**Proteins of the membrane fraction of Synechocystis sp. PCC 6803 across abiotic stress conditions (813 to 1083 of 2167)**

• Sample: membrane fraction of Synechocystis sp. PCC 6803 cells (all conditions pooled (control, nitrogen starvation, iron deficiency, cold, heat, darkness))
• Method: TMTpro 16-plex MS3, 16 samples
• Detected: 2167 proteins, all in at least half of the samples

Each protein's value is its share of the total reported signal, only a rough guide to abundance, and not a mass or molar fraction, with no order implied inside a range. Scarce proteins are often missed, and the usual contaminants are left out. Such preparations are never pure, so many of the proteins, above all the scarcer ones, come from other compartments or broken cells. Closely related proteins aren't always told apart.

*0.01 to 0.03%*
• argJ Arginine biosynthesis bifunctional protein ArgJ
• aroC Chorismate synthase
• asnS Asparagine--tRNA ligase
• coaBC Coenzyme A biosynthesis bifunctional protein CoaBC
• cysE Serine acetyltransferase
• cysH Phosphoadenosine 5'-phosphosulfate reductase
• dapL LL-diaminopimelate aminotransferase
• dfa3 Putative diflavin flavoprotein A 3
• dnaE-N DNA polymerase III subunit alpha
• dnaJ2 Chaperone protein DnaJ 2
• frr Ribosome-recycling factor
• gatB Aspartyl/glutamyl-tRNA(Asn/Gln) amidotransferase subunit B
• ggt Glutathione hydrolase proenzyme
• ggtB Osmoprotective compounds-binding protein GgtB
• gpmI 2,3-bisphosphoglycerate-independent phosphoglycerate mutase
• guaA GMP synthase [glutamine-hydrolyzing]
• hemA Glutamyl-tRNA reductase
• hemB Delta-aminolevulinic acid dehydratase
• hisS Histidine--tRNA ligase
• ispH 4-hydroxy-3-methylbut-2-enyl diphosphate reductase
• kaiA Circadian clock oscillator protein KaiA
• kaiC1 Circadian clock oscillator protein KaiC 1
• lpxD UDP-3-O-acylglucosamine N-acyltransferase
• MgdE Monoglucosyldiacylglycerol epimerase
• mnmE tRNA modification GTPase MnmE
• mraY Phospho-N-acetylmuramoyl-pentapeptide-transferase
• msrA2 Peptide methionine sulfoxide reductase MsrA 2
• murD UDP-N-acetylmuramoylalanine--D-glutamate ligase
• murG UDP-N-acetylglucosamine--N-acetylmuramyl-(pentapeptide) pyrophosphoryl-undecaprenol N-acetylglucosamine transferase
• nadE Glutamine-dependent NAD(+) synthetase
• ndhF NAD(P)H-quinone oxidoreductase chain 5
• ndhG NAD(P)H-quinone oxidoreductase chain 6
• nhaS2 Na(+)/H(+) antiporter NhaS2
• nhaS5 Na(+)/H(+) antiporter NhaS5
• nifJ Putative pyruvate-flavodoxin oxidoreductase
• petD Cytochrome b6-f complex subunit 4
• ppsA Phosphoenolpyruvate synthase
• prfB Peptide chain release factor 2
• proB Glutamate 5-kinase
• proC Pyrroline-5-carboxylate reductase
• proS Proline--tRNA ligase
• pth Peptidyl-tRNA hydrolase
• purL Phosphoribosylformylglycinamidine synthase subunit PurL
• purQ Phosphoribosylformylglycinamidine synthase subunit PurQ
• pyrB Aspartate carbamoyltransferase catalytic subunit
• radA DNA repair protein RadA
• recN DNA repair protein RecN
• recR Recombination protein RecR
• rpiA Ribose-5-phosphate isomerase A
• rplP Large ribosomal subunit protein uL16
• rpmG Large ribosomal subunit protein bL33
• rpsN Small ribosomal subunit protein uS14
• rpsR Small ribosomal subunit protein bS18
• secY Protein translocase subunit SecY
• sigC Probable RNA polymerase sigma-C factor
• sll0094 two-component sensor histidine kinase
• sll0157 Sll0157 protein
• sll0173 virginiamycin B hydrolase, periplasmic protein
• sll0237 unknown protein
• sll0242 unknown protein
• sll0293 unknown protein
• sll0314 periplasmic protein, function unknown
• sll0337 phosphate sensor, two-component sensor histidine kinase
• sll0350 Sll0350 protein
• sll0396 two-component response regulator OmpR subfamily
• sll0441 unknown protein
• sll0470 Sll0470 protein
• sll0471 Sll0471 protein
• sll0482 unknown protein
• sll0499 Sll0499 protein
• sll0524 Sll0524 protein
• sll0575 probable lipopolysaccharide ABC transporter ATP binding subunit
• sll0588 unknown protein
• sll0721 unknown protein
• sll0751 hypothetical protein YCF22
• sll0814 Sll0814 protein
• sll0815 unknown protein
• sll0877 Sll0877 protein
• sll0915 periplasmic protease
• sll0921 two-component response regulator NarL subfamily
• sll0931 Sll0931 protein
• sll1002 hypothetical protein YCF22
• sll1020 probable glycosyltransferase
• sll1025 Sll1025 protein
• sll1037 unknown protein
• sll1041 similar to sulfate transport ATP-binding protein CysA
• sll1076 cation-transporting ATPase PacL
• sll1109 Sll1109 protein
• sll1167 unknown protein
• sll1217 unknown protein
• sll1220 putative diaphorase subunit of the bidirectional hydrogenase
• sll1224 hydrogenase subunit of the bidirectional hydrogenase
• sll1263 Uncharacterized transporter sll1263
• sll1276 ATP-binding protein of ABC transporter
• sll1314 putative C4-dicarboxylase binding protein, periplasmic protein
• sll1315 unknown protein
• sll1343 aminopeptidase
• sll1354 single-strand-DNA-specific exonuclease RecJ
• sll1370 mannose-1-phosphate guanylyltransferase
• sll1399 Sll1399 protein
• sll1453 nitrate/nitrite transport system ATP-binding protein
• sll1457 probable glycosyltransferase
• sll1466 probable glycosyltransferase
• sll1477 Sll1477 protein
• sll1491 Uncharacterized WD repeat-containing protein sll1491
• sll1514 16.6 kDa small heat shock protein, molecular chaperone
• sll1515 glutamine synthetase inactivating factor IF17
• sll1516 Sll1516 protein
• sll1534 probable glycosyltransferase
• sll1608 Sll1608 protein
• sll1628 Sll1628 protein
• sll1634 Sll1634 protein
• sll1682 alanine dehydrogenase
• sll1693 Sll1693 protein
• sll1702 Ycf51-like protein
• sll1739 unknown protein
• sll1770 Uncharacterized protein sll1770
• sll1835 periplasmic protein, function unknown
• sll1848 putative acyltransferas
• sll1866 L-threonylcarbamoyladenylate synthase
• sll1869 probable dioxygenase, Rieske iron-sulfur component
• sll1892 unknown protein
• sll1905 two-component hybrid sensor and regulator
• sll1938 Sll1938 protein
• sll1942 unknown protein
• sll1950 unknown protein
• sll5060 two-component hybrid sensor & regulator
• sll5079 probable short chain dehydrogenase
• slr0051 periplasmic beta-type carbonic anhydrase
• slr0056 chlorophyll a synthase
• slr0060 unknown protein
• slr0106 unknown protein
• slr0110 Slr0110 protein
• slr0114 putative PP2C-type protein phosphatase
• slr0121 Slr0121 protein
• slr0143 Uncharacterized WD repeat-containing protein slr0143
• slr0171 photosystem I assembly related protein Ycf37
• slr0197 competence protein
• slr0226 unknown protein
• slr0251 ATP-binding protein of ABC transporter
• slr0257 periplasmic carboxyl-terminal protease
• slr0326 Slr0326 protein
• slr0338 probable oxidoreductase
• slr0351 Slr0351 protein
• slr0398 unknown protein
• slr0402 dITP/XTP pyrophosphatase
• slr0467 conserved component of ABC transporter for natural amino acids
• slr0480 hypothetical protein YCF46
• slr0541 probable amidotransferase
• slr0565 Slr0565 protein
• slr0569 unknown protein
• slr0625 Slr0625 protein
• slr0637 Slr0637 protein
• slr0640 two-component sensor histidine kinase
• slr0650 Slr0650 protein
• slr0677 Putative biopolymer transport protein ExbB-like 2
• slr0678 Putative biopolymer transport protein ExbD
• slr0692 hypothetical protein YCF45
• slr0818 Slr0818 protein
• slr0864 ATP-binding protein of ABC transporter
• slr0883 hypothetical protein
• slr0924 periplasmic protein, function unknown
• slr0935 Slr0935 protein
• slr0938 probable UDP-N-acetylmuramyl tripeptide synthetase
• slr0969 precorrin methylase
• slr1024 fibrillin
• slr1041 two-component response regulator PatA subfamily
• slr1065 probable glycosyltransferase
• slr1070 unknown protein
• slr1077 probable glycosyltransferase
• slr1085 probable glycosyltransferase
• slr1116 Slr1116 protein
• slr1206 Slr1206 protein
• slr1235 Slr1235 protein
• slr1261 Uncharacterized protein slr1261
• slr1273 Slr1273 protein
• slr1301 Slr1301 protein
• slr1305 two-component response regulator
• slr1353 Uncharacterized protein slr1353
• slr1385 unknown protein
• slr1407 unknown protein
• slr1416 similar to MorR protein
• slr1470 Slr1470 protein
• slr1508 probable glycosyltransferase
• slr1521 GTP-binding protein
• slr1537 unknown protein
• slr1540 mRNA-binding protein
• slr1563 Probable ketoamine kinase slr1563
• slr1603 Slr1603 protein
• slr1615 perosamine synthetase
• slr1616 unknown protein
• slr1619 Slr1619 protein
• slr1659 Slr1659 protein
• slr1693 two-component response regulator PatA subfamily
• slr1710 penicillin-binding protein
• slr1732 Slr1732 protein
• slr1818 Slr1818 protein
• slr1840 Uncharacterized protein slr1840
• slr1880 Slr1880 protein
• slr2015 type 4 pilin-like protein, essential for motility
• slr2077 probable ABC transporter, periplasmic binding protein
• slr2124 3-oxoacyl-[acyl-carrier protein] reductase
• slr2125 Slr2125 protein
• slr2141 Methylenetetrahydrofolate reductase
• slr2144 periplasmic protein, function unknown
• slr6001 two-component hybrid sensor and regulator
• slr6102 type I restriction-modification system, R subunit
• slr7060 Slr7060 protein
• speA1 Biosynthetic arginine decarboxylase 1
• spkD Serine/threonine-protein kinase D
• ssl0410 unknown protein
• ssr1480 putative RNA-binding protein
• thiE Thiamine-phosphate synthase
• tpiA Triosephosphate isomerase
• trpC Indole-3-glycerol phosphate synthase
• tyrS Tyrosine--tRNA ligase

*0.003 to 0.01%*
• apcD Allophycocyanin subunit alpha-B
• glmS Glutamine--fructose-6-phosphate aminotransferase [isomerizing]
• hliD High light-inducible protein HliD
• hslO 33 kDa chaperonin
• lpxC UDP-3-O-acyl-N-acetylglucosamine deacetylase
• nusB Transcription antitermination protein NusB
• phaE Poly(3-hydroxyalkanoate) polymerase subunit PhaE
• rsmG Ribosomal RNA small subunit methyltransferase G
• sll0005 Uncharacterized protein sll0005
• sll0039 positive phototaxis protein, two-component response regulator CheY subfamily
• sll0044 unknown protein
• sll0071 Sll0071 protein
• sll0230 UPF0045 protein sll0230
• sll0318 Sll0318 protein
• sll0436 Sll0436 protein
• sll0572 Sll0572 protein
• sll0649 two-component response regulator OmpR subfamily
• sll0709 putative endonuclease
• sll0737 Sll0737 protein
• sll0777 putative carboxypeptidase
• sll0804 Sll0804 protein
• sll0982 Uncharacterized thylakoid-associated protein sll0982
• sll1182 cytochrome b6-f complex alternative iron-sulfur subunit (Rieske iron sulfur protein)
• sll1272 unknown protein
• sll1446 Sll1446 protein
• sll1663 phycocyanin alpha phycocyanobilin lyase related protein
• sll1732 NADH dehydrogenase subunit 5 (involved in low CO2-inducible, high affinity CO2 uptake)
• sll1771 protein serin-threonin phosphatase
• sll1924 cAMP receptor protein sycrp1 homolog
• sll1946 Sll1946 protein
• sll5042 probable sulfotransferase
• slr0007 probable sugar-phosphate nucleotidyltransferase
• slr0237 glycogen operon protein GlgX homolog
• slr0250 Slr0250 protein
• slr0378 similar to 7-beta-(4-carbaxybutanamido)cephalosporanic acid acylase
• slr0594 Slr0594 protein
• slr0600 NADP-thioredoxin reductase
• slr0654 unknown protein
• slr0773 Slr0773 protein
• slr0959 Slr0959 protein
• slr1056 unknown protein
• slr1201 urea transport system permease protein
• slr1251 Peptidyl-prolyl cis-trans isomerase slr1251
• slr1384 Slr1384 protein
• slr1403 unknown protein
• slr1570 Slr1570 protein
• slr1677 Slr1677 protein
• slr1772 probable hydrolase, periplasmic protein
• slr1837 two-component system response regulator OmpR subfamily
• slr1931 type 4 pilin-like protein
• slr1977 Slr1977 protein
• slr2120 Glucosyl-3-phosphoglycerate synthase
• slr6011 probable nuclease
• slr6015 unknown protein
• ssr0693 unknown protein